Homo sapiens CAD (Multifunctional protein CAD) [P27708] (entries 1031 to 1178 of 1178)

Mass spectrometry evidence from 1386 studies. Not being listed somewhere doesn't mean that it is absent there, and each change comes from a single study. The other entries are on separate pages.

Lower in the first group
day 7 of neuronal differentiation vs undifferentiated iPSCs, in human KOLF2.1J iPSCs differentiated into neurons in culture: 3.3-fold (n=5)
day 10 of neuronal differentiation vs undifferentiated iPSCs, in human KOLF2.1J iPSCs differentiated into neurons in culture: 4-fold (n=5)
day 14 of neuronal differentiation vs undifferentiated iPSCs, in human KOLF2.1J iPSCs differentiated into neurons in culture: 4.7-fold (n=5); this study has 2 more such comparisons
day 5 vs day 0 of doxycycline-induced NGN3 differentiation, in human NGN3-inducible iPSC-derived neurons (NGN3m line) differentiated in culture: 1.8-fold (n=3)
day 4 of differentiation vs day 0 iPSCs, in human Ff-I01 iPSCs differentiated into hepatocyte-like cells in 2D culture: 2.3-fold (n=2)
day 7 of differentiation vs day 0 iPSCs, in human Ff-I01 iPSCs differentiated into hepatocyte-like cells in 2D culture: 4.6-fold (n=3)
day 9 of differentiation vs day 0 iPSCs, in human Ff-I01 iPSCs differentiated into hepatocyte-like cells in 2D culture: 4.2-fold (n=3)
day 11 of differentiation vs day 0 iPSCs, in human Ff-I01 iPSCs differentiated into hepatocyte-like cells in 2D culture: 4.3-fold (n=3); this study has 3 more such comparisons
apical-out suspension culture vs Matrigel culture, both in differentiation medium for 6 days, in human jejunal enteroids derived from adult stem cells: 2.3-fold (n=4)
CTL019 CAR-T cells (3 days) vs no CAR-T cells, non-targeting control, in human JeKo-1 mantle cell lymphoma cells with CRISPR activation: 1.7-fold (n=3)
PMA vs untreated, in SNORD127-inactivated cells, in human K562 cells with SNORD127 gene inactivated: 1.8-fold (n=3)
PMA vs untreated, in SNORD98-inactivated cells, in human K562 cells with SNORD98 gene inactivated: 1.5-fold (n=4)
PMA vs untreated, in SNORD91A-inactivated cells, in human K562 cells with SNORD91A gene inactivated: 1.8-fold (n=4)
differentiation day 2 (48 h) vs proliferating myoblasts (day -1), in immortalized human KM155C25 skeletal muscle satellite cells: 1.4-fold (n=3)
differentiation day 3 (72 h) vs proliferating myoblasts (day -1), in immortalized human KM155C25 skeletal muscle satellite cells: 1.4-fold (n=3)
differentiation day 4 (96 h) vs proliferating myoblasts (day -1), in immortalized human KM155C25 skeletal muscle satellite cells: 1.5-fold (n=3)
severe alcohol-related hepatitis vs healthy liver, in RIPA-soluble protein fraction of human liver tissue: 1.8-fold (n=11)
severe alcohol-related hepatitis vs alcohol-related cirrhosis, in RIPA-insoluble protein fraction of human liver tissue: 1.7-fold (n=11)
10 nM R1881 vs ethanol vehicle, in human LNCaP cells grown in charcoal-stripped serum medium: 2.2-fold (n=3)
day 15 of differentiation vs day 0, wild type, in human LUHMES cells differentiated towards neurons in culture: 4.3-fold (n=3)
CL1-5 cell line vs CL1-0 cell line, in membrane proteins from human lung adenocarcinoma cell lines: 2.4-fold (n=3)
tamoxifen-resistant (TAMR) vs parental, both serum-starved and unstimulated, in human MCF7 breast cancer cells: 2.6-fold (n=3)
tamoxifen-resistant (TAMR) cells with 4-hydroxytamoxifen vs parental cells in normal medium, in human MCF7 breast cancer cells: 2.1-fold (n=3)
palbociclib (7 days) vs DMSO, in serum-containing medium, in human MDA-MB-231 breast cancer cells: 1.3-fold (n=2)
doxycycline-induced EWSR1-FLI1 knockdown vs untreated, in human MHH-ES-1 Ewing sarcoma cells with doxycycline-inducible EWSR1-FLI1 shRNA: 1.7-fold (n=3)
PMA (96 h) vs untreated, in human MO3.13 oligodendroglial cell line: 1.9-fold (n=3)
PMA vs untreated, in human MO3.13 oligodendroglial cell line: 1.9-fold (n=3)
100 nM crenolanib vs DMSO control, in extracellular vesicles secreted by human MOLM-14 acute myeloid leukemia cells: 1.5-fold (n=3)
10 nM crenolanib plus 50 nM HPI-1 vs DMSO control, in extracellular vesicles secreted by human MOLM-14 acute myeloid leukemia cells: 1.5-fold (n=3)
differentiation time point 10 vs time point 1, in human iPSC-derived patterned motor neurons: 2.5-fold (n=2)
neural progenitor cells vs pluripotent stem cells, in neural progenitor cells differentiated from human induced pluripotent stem cells vs human induced pluripotent stem cells: 34-fold (n=6)
3D neurosphere culture vs 2D monolayer culture, in iPSC-derived neural stem cells from human donors: 1.6-fold (n=5)
day 21 neural stem cells vs day 0 iPSCs, in 3D neural stem cell spheroids derived from human SBAD2 iPSCs by neural induction vs human SBAD2 induced pluripotent stem cells: 2.3-fold (n=5)
500 nM brequinar (7 days) vs DMSO, in human PaTu-8902 pancreatic cancer cells: 1.7-fold (n=3)
5 uM brequinar (7 days) vs DMSO, in human PaTu-8902 pancreatic cancer cells: 1.6-fold (n=3)
erythrocytes vs circulating reticulocytes, in human erythrocytes isolated from peripheral blood vs human circulating reticulocytes isolated from peripheral blood: 25-fold (n=4)
day 3 vs day 0 of neuronal induction, 2D culture, in human ReNcell neural stem cells differentiated into neurons: 1.4-fold (n=2)
day 8 vs day 0 of neuronal induction, 2D culture, in human ReNcell neural stem cells differentiated into neurons: 1.7-fold (n=2)
day 18 vs day 0 of neuronal induction, 2D culture, in human ReNcell neural stem cells differentiated into neurons: 1.6-fold (n=2)
palbociclib 6 days vs 2 days, in human RPE1 cells arrested in G1 with palbociclib: 1.4-fold (n=3)
differentiated vs undifferentiated, wild type, in human SH-SY5Y neuroblastoma cells: 3.1-fold (n=3)
retinoic acid in 10% FBS for 6 days vs undifferentiated, in human SH-SY5Y neuroblastoma cells: 1.7-fold (n=3)
retinoic acid then retinoic acid plus TPA in 10% FBS for 6 days vs undifferentiated, in human SH-SY5Y neuroblastoma cells: 1.8-fold (n=3)
retinoic acid in 3% FBS for 6 days vs undifferentiated, in human SH-SY5Y neuroblastoma cells: 1.7-fold (n=3)
retinoic acid then retinoic acid plus TPA in 3% FBS for 6 days vs undifferentiated, in human SH-SY5Y neuroblastoma cells: 1.7-fold (n=3)
differentiation for 10 days vs undifferentiated, wild type, in human SH-SY5Y neuroblastoma cells: 1.8-fold (n=3)
ELX/TEZ/IVA treatment vs baseline before treatment, in sputum of people with cystic fibrosis: 2-fold (n=23)
8 days vs 0 min of differentiation, in human pluripotent stem cells differentiating into cerebral organoids: 1.5-fold (n=4)
FB23-2 (8 µM, 24 h) vs DMSO, in patient-derived SU-DIPGXIII diffuse midline glioma cells: 3.4-fold (n=3)
MZ1-resistant vs parental, in human SUM159 breast cancer cells: 1.8-fold (n=4)
oxaliplatin vs untreated, both with OGT knockdown, in human SW620 colorectal cancer cells: 1.9-fold (n=3)
PMA-differentiated M0 macrophages vs undifferentiated THP-1 monocytes, in PMA-differentiated human THP-1 macrophages vs human THP-1 cells: 2.1-fold (n=3)
CPSF6 knockdown vs non-silencing control, both at 37 °C, in human U-2 OS osteosarcoma cells: 1.6-fold (n=4)
H2O2 (20 min) vs untreated, in chromatin fraction of human U2OS cells: 1.7-fold (n=4)
H2O2 (60 min) vs untreated, in chromatin fraction of human U2OS cells: 1.9-fold (n=4)
TBXT-inhibiting DARPin D4 vs control DARPin E3_5, both with non-targeting sgRNA, in human UM-Chor1 chordoma cells expressing Cas9: 1.6-fold (n=3)
TA shRNA knockdown vs no knockdown, both with doxycycline for 9 days, in human WaGa Merkel cell carcinoma cells: 2.6-fold (n=3)
TA shRNA knockdown vs wild type (10 days), in human WaGa Merkel cell carcinoma cells: 2.3-fold (n=3)
aging vs control, in human WI-38 fibroblast cells: 2.3-fold

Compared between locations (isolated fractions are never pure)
embryonal carcinoma cells vs foreskin fibroblasts, in Homo sapiens: 1.9-fold higher (n=3)
primary adipocytes vs stromal vascular fraction, in Homo sapiens: 1.6-fold lower (n=7)
immune-enriched vs tumor-enriched cellular neighborhood, in archival FFPE triple-negative breast cancer tissue, laser-microdissected cellular neighborhoods: 1.8-fold lower (n=4)
P3 vs P2 subpopulation, in small extracellular vesicles from human cardiac progenitor cell cultures, SEC-separated: quantified only in P3 smallest (n=4)
nucleus vs cytosol, resting cells, in Homo sapiens CD4+ T cells: 3.9-fold lower (n=3)
membrane/organelle fraction vs cytosol, resting cells, in Homo sapiens CD4+ T cells: 3.5-fold lower (n=3)
cortical plate vs ventricular zone, in microdissected layers of human developing neocortex: 2.2-fold lower (n=4, technical repeats)
nucleus vs cytoplasm in mock-infected cells, in Homo sapiens cultured cells: 3-fold lower (n=4)
cultured fibroblasts vs cultured keratinocytes, in Homo sapiens: 2.3-fold lower (n=5)
exomeres vs extracellular vesicle pellet, 2D culture, in conditioned medium of human DiFi colorectal cancer cells: 3.2-fold lower (n=3)
supermeres vs extracellular vesicle pellet, 2D culture, in conditioned medium of human DiFi colorectal cancer cells: 19-fold lower (n=3)
exomeres vs extracellular vesicle pellet, 3D culture, in conditioned medium of human DiFi colorectal cancer cells: 5.5-fold lower (n=3)
supermeres vs extracellular vesicle pellet, 3D culture, in conditioned medium of human DiFi colorectal cancer cells: 35-fold lower (n=3)
embryonic stem cells vs foreskin fibroblasts, in Homo sapiens: 2-fold higher (n=3)
FOXJ1-positive vs FOXJ1-negative epithelium, in laser-microdissected epithelial cells from human fallopian tube lesions and high-grade serous carcinoma: 2.2-fold lower (n=25)
fibroblasts vs embryonic stem cells, in Homo sapiens: 2.3-fold lower (n=3)
fibroblastic foci vs IPF alveoli, in laser-capture microdissected formalin-fixed lung tissue from humans: 3.8-fold lower (n=12)
fibroblasts vs iPSCs, in Homo sapiens: 1.8-fold lower (n=3)
foreskin fibroblasts vs H9 embryonic stem cells, in Homo sapiens: 1.4-fold lower (n=3)
nuclear vs cytoplasmic fraction, mock-infected, in Homo sapiens foreskin fibroblasts: 5.6-fold lower (n=3)
HCT116 vs HCT15 cells, both with BSA vehicle, in Homo sapiens: 1.5-fold lower (n=6)
plasma membrane vs whole cell lysate, in Homo sapiens HEK293 cells: 4.5-fold higher (n=3)
nuclear fraction vs cytoplasmic fraction, in Homo sapiens HEK293F cells: 3.9-fold lower (n=4)
microsomes vs cell lysate, in human HEK293T cells expressing cleavable epitope-tagged REEP5: 1.3-fold higher (n=3)
hepatic stellate cells vs hepatocytes, in Homo sapiens: 2.2-fold higher (n=3)
HepG2 cells vs PH5CH hepatocytes, in Homo sapiens: 2.6-fold lower (n=3)
HLE cells vs PH5CH hepatocytes, in Homo sapiens: 1.6-fold higher (n=3)
HT-29 cells vs iPSCs, in Homo sapiens: 1.5-fold lower (n=3)
HUVECs vs iPSCs, in Homo sapiens: 1.7-fold lower (n=3)
neurites vs somata, wild-type ZNF804A, in Homo sapiens iPSC-derived cortical neurons: 1.7-fold higher (n=5)
liver sinusoidal endothelial cells vs hepatocytes, in Homo sapiens: 3.7-fold higher (n=3)
MCF-7 vs HEK293 cells, in Homo sapiens: 1.5-fold lower (n=3)
MoVes vs small EVs, in extracellular vesicles from human MDA-MB-231 breast cancer cells: 6.4-fold lower (n=3)
nucleus vs whole cell input, in human neural stem cells: 4.4-fold lower (n=4)
nucleus vs cytosol, in human neural stem cells: 5.5-fold lower (n=4)
hSYN1::dTomato+ neurons vs SOX2::EGFP+ progenitors at day 40, in Homo sapiens: 1.7-fold lower (n=3)
hSYN1::dTomato+ neurons vs SOX2::EGFP+ progenitors at day 60, in Homo sapiens: 1.6-fold lower (n=3)
hSYN1::dTomato+ neurons vs SOX2::EGFP+ progenitors at day 90, in Homo sapiens: 1.5-fold lower (n=3)
hSYN1::dTomato+ neurons vs SOX2::EGFP+ progenitors at day 120, in Homo sapiens: 1.4-fold lower (n=3)
PC3 vs 22RV1 cells, both vehicle controls in full medium, in Homo sapiens: 4.2-fold higher (n=2)
RKO cells vs iPSCs, in Homo sapiens: 1.5-fold lower (n=3)
SCC-25 cells vs HSC-6 cells, in Homo sapiens: 3.2-fold lower (n=3)
small extracellular vesicles vs cell lysate, in human SW480 colorectal cancer cells: 1.8-fold lower (n=3)
small extracellular vesicles vs cell lysate, in human SW620 colorectal cancer cells: 2.6-fold lower (n=3)
large extracellular vesicles vs cell lysate, in human SW620 colorectal cancer cells: 2-fold lower (n=3)

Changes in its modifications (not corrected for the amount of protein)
K1211 acetylation (P27708): HDAC3 knockout with catalytically inactive HDAC3 vs wild type, in human HAP1 cells: 1.5-fold lower (n=3)
K747 acetylation (P27708): HDAC3 knockout with catalytically inactive HDAC3 vs wild type, in human HAP1 cells: 1.4-fold lower (n=3)
S1038 phosphorylation (P27708): 10% serum (10 min) vs untreated, in human cardiac myocytes (HCM) in culture: 1.6-fold higher (n=4)
S1038 phosphorylation (P27708): vvDD-IL2 vaccinia virus infection vs mock, in human PANC-1 pancreatic carcinoma cells: 1.3-fold lower (n=4)
S1038 phosphorylation (P27708): 4 days vs 0 min of differentiation, in human pluripotent stem cells differentiating into cerebral organoids: 1.4-fold lower (n=4)
S1038 phosphorylation (P27708): 8 days vs 0 min of differentiation, in human pluripotent stem cells differentiating into cerebral organoids: 1.6-fold lower (n=4)
S1406 phosphorylation (P27708): 30 min anti-IgM stimulation vs unstimulated, both with DMSO solvent, in human BL-2 Burkitt lymphoma cells: 1.4-fold higher (n=2)
S1406 phosphorylation (P27708): prostaglandin E2 vs untreated, in human primary CD8+ T cells: 3.6-fold higher (n=5)
S1406 phosphorylation (P27708): 10% serum (10 min) vs untreated, in human HaCaT cells: 7.2-fold higher (n=4)
S1406 phosphorylation (P27708): Salmonella infection (30 min) vs uninfected, in human HCT116 cells: 3-fold higher (n=3)
S1406 phosphorylation (P27708): Salmonella infection for 2 h vs 30 min, in human HCT116 cells: 2.7-fold lower (n=3)
S1406 phosphorylation (P27708): glucagon vs vehicle, in human hepatocellular carcinoma cells, phosphopeptide-enriched: 44-fold higher (n=4)
S1406 phosphorylation (P27708): 10% serum (10 min) vs untreated, in human MIA PaCa-2 cells: 3-fold higher (n=4)
S1406 phosphorylation (P27708): DYRK1B-SFB overexpression (doxycycline, 36 h) vs DYRK1B control line, in human RPE1 epithelial cells: 1.7-fold higher (n=2)
S1406 phosphorylation (P27708): LB-100 (4 µM, 12 h) vs untreated, in human SW-480 colorectal adenocarcinoma cells: 2.3-fold higher (n=4)
S1407 phosphorylation (P27708): 30 min anti-IgM stimulation vs unstimulated, both with DMSO solvent, in human BL-2 Burkitt lymphoma cells: 1.4-fold higher (n=2)
S1407 phosphorylation (P27708): USP7 inhibitor (2 h) vs untreated, in human retinal pigment epithelial cells: 1.4-fold higher (n=3)
S163 phosphorylation (P27708): 10% serum (10 min) vs untreated, in human cardiac myocytes (HCM) in culture: 21-fold higher (n=4)
S1823 phosphorylation (P27708): 10% serum (10 min) vs untreated, in human DLD-1 cells: 2.6-fold lower (n=4)
S1859 phosphorylation (P27708): hypoxia and glucose deprivation vs normoxia and glucose-replete, in human 5637 bladder cancer cells: 6.5-fold lower (n=3)
S1859 phosphorylation (P27708): vincristine vs untreated, in human BE(2)-C MYCN-amplified neuroblastoma cells: 1.8-fold lower (n=3)
S1859 phosphorylation (P27708): rapamycin vs DMSO, both with anti-IgM, in human BL-2 Burkitt lymphoma cells: 2.1-fold lower (n=2)
S1859 phosphorylation (P27708): MRTX1257 (24 h) vs DMSO, in human NCI-H358 lung cancer cells: 2.1-fold lower (n=4)
S1859 phosphorylation (P27708): monkeypox virus infection (24 h) vs mock, in human foreskin fibroblast HFF-1 cells: 1.5-fold higher (n=5)
S1859 phosphorylation (P27708): calcium ionophore-derived EVs (30 min) vs PBS, in human HMEC-1 microvascular endothelial cells: 1.7-fold higher (n=3)
S1859 phosphorylation (P27708): activation for 6 h vs unstimulated, in human Jurkat T cells: 2.9-fold lower (n=3)
S1859 phosphorylation (P27708): MRTX1257 (24 h) vs DMSO, in human MIA PaCa-2 pancreatic cancer cells: 1.5-fold lower (n=4)
S1859 phosphorylation (P27708): lapatinib (24 h) vs DMSO, in human OE19 oesophageal adenocarcinoma cells: 2.9-fold lower (n=3)
S1859 phosphorylation (P27708): cisplatin for 24 h vs untreated, V5 control cells, in human OVCAR5 ovarian cancer cells: 2.1-fold lower (n=4)
S1859 phosphorylation (P27708): cisplatin for 24 h vs untreated, V5-CT45 cells, in human OVCAR5 ovarian cancer cells: 2.8-fold lower (n=4)
S1859 phosphorylation (P27708): copanlisib (24 h) vs vehicle control (24 h), in human pancreatic ductal adenocarcinoma cells: 2.3-fold lower (n=3)
S1859 phosphorylation (P27708): copanlisib plus subasumstat (24 h) vs vehicle control (24 h), in human pancreatic ductal adenocarcinoma cells: 2.6-fold lower (n=3)
S1859 phosphorylation (P27708): USP7 inhibitor (4 h) vs untreated, in human retinal pigment epithelial cells: 1.3-fold lower (n=2)
S1859 phosphorylation (P27708): kinase-dead DYRK1A(K188R)-SFB vs wild-type DYRK1A-SFB overexpression, in human RPE-1 retinal pigment epithelial cells: 1.5-fold higher (n=4)
S1859 phosphorylation (P27708): MRTX1257 (24 h) vs DMSO, in human SW837 colorectal cancer cells: 2-fold lower (n=4)
S1859 phosphorylation (P27708): hypoxia and glucose deprivation vs normoxia and glucose-replete, in human T24 bladder cancer cells: 8.2-fold lower (n=3)
S1859 phosphorylation (P27708): 10 µM L41 (72 h) vs untreated, in human U251 glioblastoma cells: 1.8-fold lower (n=4)
S1859 phosphorylation (P27708): longdaysin (10 µM, 48 h) vs DMSO, in human U2OS cells: 1.5-fold higher (n=3)
T1827 phosphorylation (P27708): 10% serum (10 min) vs untreated, in human HepG2 cells: 6.4-fold higher (n=4)
T1906 phosphorylation (P27708): 10% serum (10 min) vs untreated, in human DLD-1 cells: 3-fold higher (n=4)
Y1343 tyrosine phosphorylation (P27708): CSK inhibitor (120 min) vs DMSO, in human DOHH2 B-cell lymphoma cells: 2-fold higher (n=3)
Y1794 phosphotyrosine (P27708): pirtobrutinib vs DMSO in wild-type BTK cells, in human TMD8 lymphoma cells expressing BTK: 1.8-fold lower (n=2)
Y1890 phosphotyrosine (P27708): pirtobrutinib vs DMSO in wild-type BTK cells, in human TMD8 lymphoma cells expressing BTK: 2.4-fold higher (n=2)
Y1890 phosphotyrosine (P27708): pirtobrutinib vs DMSO in BTK L528W cells, in human TMD8 lymphoma cells expressing BTK: 1.9-fold higher (n=3)